**Homo sapiens SLC27A2 (Long-chain fatty acid transport protein 2) [O14975] (entries 1 to 199 of 399)**

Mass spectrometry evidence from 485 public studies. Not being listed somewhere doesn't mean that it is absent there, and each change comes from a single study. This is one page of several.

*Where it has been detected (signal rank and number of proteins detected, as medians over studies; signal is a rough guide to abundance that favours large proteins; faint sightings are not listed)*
- hepatocytes [rank 230 of 3500 (7 studies, 150 to 450)]
- kidney tubulointerstitium [rank 320 of 6800 (1 study)]
- kidney cortex [rank 300 of 4600 (2 studies, 230 to 380)]
- liver spheroids [rank 280 of 3700 (2 studies, 200 to 360)]
- liver [rank 360 of 4700 (21 studies, middle half 310 to 620)]
- hepatocyte spheroids [rank 320 of 3200 (3 studies, 210 to 390)]
- nasal epithelium ALI culture (Homo sapiens with Severe acute respiratory syndrome coronavirus 2) [rank 390 of 4300 (1 study)]
- nasal epithelium ALI culture [rank 390 of 4300 (1 study)]
- MKN45 cells [rank 320 of 2400 (1 study)]
- cervical squamous cell carcinoma cells [rank 530 of 6300 (1 study)]
- A549-hACE2 cells (Homo sapiens with Severe acute respiratory syndrome coronavirus 2) [rank 570 of 6700 (1 study)]
- A549-hACE2 cells [rank 600 of 6700 (1 study)]
- primary hepatocytes [rank 560 of 4900 (3 studies, 510 to 720)]
- NUGC-4 cells [rank 390 of 2300 (1 study)]
- KG-1a cells [rank 620 of 6000 (1 study)]
- kidney [rank 470 of 3100 (8 studies, middle half 360 to 810)]
- TEX cells [rank 770 of 6800 (1 study)]
- A549 cells (Homo sapiens with Influenza B virus) [rank 770 of 5300 (1 study)]
- induced hepatocytes [rank 810 of 5900 (1 study)]
- A549 cells (Homo sapiens with Human adenovirus C serotype 5) [rank 810 of 5600 (1 study)]
- metastatic pancreatic ductal adenocarcinoma tumor [rank 960 of 7000 (1 study)]
- CD8+ CAR-T cells [rank 940 of 6400 (1 study)]
- LS180 cells [rank 1200 of 11000 (1 study)]
- KM12L4a cells [rank 930 of 5600 (1 study)]
- JJN-3 cells [rank 1200 of 8400 (1 study)]
- SeAx cells [rank 750 of 3500 (1 study)]
- ME-1 cells [rank 1000 of 5800 (1 study)]
- KBM-7 cells [rank 1200 of 7500 (1 study)]
- Flp-In T-REx 293 cells [rank 1300 of 8300 (1 study)]
- patient-derived tumoroids [rank 1200 of 6600 (1 study)]
- urothelial tumor cells [rank 870 of 3700 (1 study)]
- A549 cells (Homo sapiens with Influenza A virus) [rank 1200 of 7100 (4 studies, 1100 to 1600)]
- urothelial tumoroids [rank 910 of 3800 (1 study)]
- craniopharyngioma [rank 1100 of 5300 (1 study)]
- HCT-15 cells [rank 1200 of 5400 (1 study)]
- intestinal organoid monolayers (Homo sapiens with microbial community) [rank 1300 of 6300 (1 study)]
- chorionic villi [rank 660 of 1500 (1 study)]
- HSB-2 cells [rank 980 of 3300 (1 study)]
- H292 cells [rank 700 of 1700 (1 study)]
- kidney tubules [rank 1200 of 5000 (1 study)]
- NCI-H292 cells [rank 1400 of 6000 (1 study)]
- Caco-2 cells (Homo sapiens with Severe acute respiratory syndrome coronavirus 2) [rank 1300 of 5200 (3 studies, 670 to 2500)]
- acute myeloid leukemia cells [rank 1200 of 4300 (1 study)]
- A549 cells [rank 1500 of 6300 (27 studies, middle half 880 to 2300)]
- HL-60 cells [rank 1300 of 4800 (4 studies, 810 to 2600)]
- colorectal cancer organoids [rank 1500 of 6200 (3 studies, 1100 to 1700)]
- Caco-2 cells [rank 1300 of 4500 (5 studies, 710 to 2600)]
- Ishikawa cells [rank 1700 of 6800 (1 study)]
- SNU-C5 cells (Homo sapiens with Escherichia coli) [rank 1900 of 9100 (1 study)]
- ML-2 cells [rank 1600 of 5800 (1 study)]
- LS174T cells [rank 1600 of 6000 (1 study)]
- urine [rank 970 of 2200 (2 studies, 830 to 1100)]
- tubulointerstitium [rank 740 of 1300 (1 study)]
- GP2d cells [rank 1600 of 6200 (1 study)]
- HepAD38 cells [rank 1400 of 4400 (1 study)]
- SET-2 cells [rank 1700 of 5900 (1 study)]
- SNU-C5 cells [rank 2000 of 8000 (1 study)]
- AML cells [rank 1700 of 5800 (2 studies, 1300 to 2100)]
- UT-7 cells [rank 1700 of 5900 (1 study)]
- HEL92.1.7 cells [rank 1700 of 5800 (1 study)]
- blood neutrophils [rank 1400 of 3900 (8 studies, middle half 1300 to 1800)]
- air-liquid interface bronchial epithelial cultures (Homo sapiens with Rhinovirus C) [rank 1000 of 1900 (1 study)]
- prostate cancer cells [rank 2100 of 8400 (2 studies, 920 to 3300)]
- CD8+ T cell clones [rank 1200 of 2800 (1 study)]
- liver microtissues [rank 840 of 1300 (1 study)]
- LS1034 cells [rank 2100 of 7900 (1 study)]
- PLB-985 cells [rank 1800 of 5900 (1 study)]
- OV231 cells [rank 2000 of 7200 (1 study)]
- H4 neuroglioma cells [rank 1400 of 3500 (1 study)]
- honeycomb cyst airway [rank 1400 of 3500 (1 study)]
- LNCaP cells [rank 1900 of 6300 (5 studies, 990 to 3000)]
- D283 Med cells [rank 2400 of 9600 (1 study)]
- 22Rv1 cells [rank 1900 of 6000 (5 studies, 1500 to 3500)]
- A549 cells (Homo sapiens with Simian adenovirus Y25 with Severe acute respiratory syndrome coronavirus 2) [rank 2000 of 6400 (1 study)]
- intestinal epithelial cell monolayers [rank 1800 of 5500 (1 study)]
- colon goblet cells [rank 2000 of 6800 (1 study)]
- HaCaT cells (Homo sapiens with Human alphaherpesvirus 1) [rank 1900 of 5800 (1 study)]
- SW1463 cells [rank 2300 of 8600 (1 study)]
- NCI-H660 cells [rank 2400 of 9500 (1 study)]
- CD34+ bone marrow cells [rank 1600 of 4100 (1 study)]
- small airway [rank 1300 of 2600 (1 study)]
- T-ALL cells [rank 1100 of 2100 (1 study)]
- liver metastasis [rank 2100 of 7000 (1 study)]
- sputum [rank 1300 of 2600 (1 study)]
- AGS cells [rank 1800 of 5300 (3 studies, 1600 to 2900)]
- DLD-1 cells [rank 1900 of 5600 (6 studies, 1400 to 3300)]
- pancreatic duct-like organoids [rank 1700 of 4200 (1 study)]
- C3A cells [rank 1500 of 3400 (1 study)]
- jejunal enterocytes [rank 2000 of 6200 (1 study)]
- HepaRG cells [rank 1200 of 2200 (3 studies, 1200 to 1500)]
- neutrophils [rank 1500 of 3200 (3 studies, 1500 to 1800)]
- keratinocytes [rank 1700 of 4000 (2 studies, 1300 to 2000)]
- OE19 cells [rank 1500 of 3200 (1 study)]
- pelvis bone marrow [rank 2000 of 5500 (1 study)]
- Kasumi-1 cells [rank 1900 of 5200 (2 studies)]
- T-REx-293 cells [rank 2300 of 7100 (2 studies, 1800 to 2800)]
- HepG2 cells [rank 2100 of 6200 (19 studies, middle half 1600 to 2700)]
- KM12C cells [rank 2200 of 6800 (1 study)]
- HaCaT cells [rank 2300 of 7100 (4 studies, 1400 to 3100)]
- HEL cells [rank 2000 of 5500 (1 study)]
- retinal pigment epithelium [rank 2300 of 7100 (1 study)]
- OE33 cells [rank 1800 of 4600 (2 studies, 1700 to 1900)]
- lymphoma cell lines [rank 2600 of 9100 (1 study)]
- ABC-1 cells [rank 1600 of 3300 (1 study)]
- NB4 cells [rank 2100 of 6000 (1 study)]
- HEK293 Flp-In cells [rank 2500 of 8400 (1 study)]
- enteroids [rank 2200 of 6300 (1 study)]
- colon organoids [rank 2000 of 5400 (2 studies, 1400 to 2600)]
- H441 cells [rank 2400 of 7600 (3 studies, 1900 to 2600)]
- ileum [rank 1700 of 3500 (1 study)]
- KM12 cells [rank 2100 of 5500 (2 studies, 2000 to 2100)]
- placental villi [rank 1600 of 3200 (1 study)]
- TT cells [rank 2500 of 8100 (1 study)]
- MKN cells [rank 1300 of 2200 (1 study)]
- KM12SM cells [rank 2300 of 6700 (1 study)]
- A549-ACE2 cells (Homo sapiens with Severe acute respiratory syndrome coronavirus 2) [rank 2200 of 6000 (2 studies, 1600 to 2700)]
- AML blasts [rank 2100 of 5800 (2 studies, 1700 to 2600)]
- MM6 cells [rank 2200 of 5900 (1 study)]
- A549-ACE2 cells [rank 2200 of 6000 (2 studies, 1700 to 2700)]
- T cells [rank 2000 of 4800 (4 studies, 1600 to 2300)]
- MCF7 and T47D cells [rank 2500 of 7400 (1 study)]
- SKM-1 cells [rank 2300 of 6000 (1 study)]
- colorectal adenoma [rank 2100 of 5200 (2 studies, 1800 to 2500)]
- dentate gyrus [rank 2100 of 4900 (1 study)]
- olfactory mucosa [rank 1700 of 3300 (1 study)]
- MCF-7 cells [rank 2300 of 5900 (23 studies, middle half 1900 to 2800)]
- colon [rank 2000 of 4400 (3 studies, 1900 to 3600)]
- placental villi (Homo sapiens with Zika virus) [rank 1700 of 3200 (1 study)]
- K562 cells [rank 2400 of 6100 (19 studies, middle half 1800 to 2900)]
- MOLT-16 cells [rank 1800 of 3400 (1 study)]
- A549 cells (Homo sapiens with Severe acute respiratory syndrome coronavirus 2) [rank 1900 of 4100 (4 studies, 430 to 2400)]
- blood [rank 1800 of 3400 (1 study)]
- skin mast cells [rank 1700 of 2900 (1 study)]
- prostate tumor orthograft (Homo sapiens with Mus musculus) [rank 1700 of 3000 (1 study)]
- MEG-01 cells [rank 2600 of 7300 (2 studies, 2500 to 2800)]
- MOLM-13 cells [rank 2400 of 5800 (3 studies, 920 to 3700)]
- SU.86.86 cells [rank 2800 of 7900 (1 study)]
- jejunal enteroids [rank 2600 of 6700 (1 study)]
- gastric cancer cell lines [rank 2800 of 7500 (1 study)]
- jejunal mucosa [rank 2600 of 6400 (1 study)]
- HT-29 cells [rank 2900 of 7500 (5 studies, 380 to 3800)]
- hepatocyte-like cells [rank 1900 of 3300 (1 study)]
- pancreatic cancer cells [rank 2100 of 4000 (1 study)]
- A549-ACE2 cells (Homo sapiens with Severe acute respiratory syndrome-related coronavirus) [rank 2500 of 5700 (1 study)]
- adipose tissue mast cells [rank 1800 of 3000 (1 study)]
- COR-L24 cells [rank 3100 of 8500 (1 study)]
- bile duct [rank 2300 of 4600 (1 study)]
- vertebra bone marrow [rank 2500 of 5400 (1 study)]
- pancreatic β-like cell spheroids [rank 1700 of 2400 (1 study)]
- CD4+ T cells [rank 3000 of 7700 (2 studies, 2800 to 3200)]
- SW620 cells [rank 2800 of 6800 (3 studies, 2300 to 3000)]
- KG-1 cells [rank 2700 of 6000 (1 study)]
- SUM159PT cells [rank 2900 of 7200 (1 study)]
- NCI-H1568 cells [rank 2900 of 7200 (1 study)]
- VCaP cells [rank 2700 of 6300 (2 studies, 2300 to 3100)]
- cancer cell lines [rank 2800 of 6600 (1 study)]
- mobilized peripheral blood CD34+ cells [rank 3200 of 8300 (1 study)]
- HEK293 cells [rank 2900 of 7100 (27 studies, middle half 2300 to 3800)]
- RKO cells [rank 3000 of 7100 (4 studies, 1900 to 3300)]
- OCI-AML5 cells [rank 2700 of 5900 (1 study)]
- Flp-In 293 cells [rank 3100 of 7700 (1 study)]
- THP-1 cells (Homo sapiens with Semliki Forest virus) [rank 2500 of 4900 (1 study)]
- peripheral blood leukemia cells [rank 2700 of 5600 (3 studies, 2400 to 2800)]
- peripheral blood AML blasts [rank 2700 of 5500 (1 study)]
- MKL-1 cells (Homo sapiens with Merkel cell polyomavirus) [rank 2300 of 3900 (1 study)]
- hepatic progenitor cells [rank 2200 of 3400 (1 study)]
- bronchial epithelial cells [rank 2300 of 3700 (1 study)]
- PEO1 cells [rank 3000 of 6300 (1 study)]
- transplanted colon organoids [rank 2600 of 4700 (1 study)]
- 293T cells [rank 3300 of 7600 (1 study)]
- MM.1S cells [rank 2800 of 5600 (6 studies, 2500 to 3600)]
- CD4+ CAR-T cells [rank 2700 of 5100 (1 study)]
- 293T cells (Homo sapiens with Severe acute respiratory syndrome coronavirus 2) [rank 3300 of 7600 (1 study)]
- SW480 cells [rank 3300 of 7400 (6 studies, 2300 to 3700)]
- colon mucosa [rank 2500 of 4200 (3 studies, 1900 to 3000)]
- prostate cancer organoids [rank 3200 of 7100 (1 study)]
- adrenal gland [rank 3200 of 6900 (2 studies, 2600 to 3900)]
- Calu-3 cells [rank 3300 of 7400 (2 studies, 2800 to 3900)]
- THP-1 cells [rank 3000 of 6000 (9 studies, middle half 2700 to 3700)]
- HPAF-II cells [rank 2800 of 4900 (1 study)]
- PeTa cells [rank 2400 of 3700 (1 study)]
- ARPE-19 cells [rank 3200 of 6600 (2 studies, 2800 to 3600)]
- peripheral blood mononuclear cells [rank 3100 of 5900 (1 study)]
- PSN1 cells [rank 3700 of 8900 (1 study)]
- skin-derived mast cells [rank 2600 of 4100 (1 study)]
- Calu-3 cells (Homo sapiens with Severe acute respiratory syndrome coronavirus 2) [rank 3500 of 7400 (4 studies, 1500 to 4000)]
- Jurkat cells [rank 3500 of 7500 (5 studies, 3200 to 5000)]
- Mono-Mac-6 cells [rank 3100 of 6000 (1 study)]
- HCT116 cells [rank 3200 of 6300 (19 studies, middle half 2800 to 3500)]
- HEK293T cells [rank 3500 of 7300 (12 studies, middle half 3100 to 4900)]
- bronchoalveolar lavage fluid [rank 2700 of 4600 (1 study)]
- HAP1 cells [rank 3400 of 7100 (9 studies, middle half 2100 to 4200)]
- leukemic stem/progenitor cells [rank 3600 of 7800 (1 study)]
- kidney organoids [rank 2700 of 4200 (1 study)]
- Merkel cell carcinoma xenograft tumor (Homo sapiens with Mus musculus) [rank 4300 of 11000 (1 study)]
- Huh7 cells (Homo sapiens with Severe acute respiratory syndrome coronavirus 2) [rank 3600 of 7600 (1 study)]
- colorectal tumor [rank 3300 of 6100 (3 studies, 2600 to 3900)]
- Huh7 cells (Homo sapiens with MERS coronavirus) [rank 3500 of 6900 (1 study)]
- Huh7 cells [rank 3600 of 7300 (6 studies, 1200 to 6700)]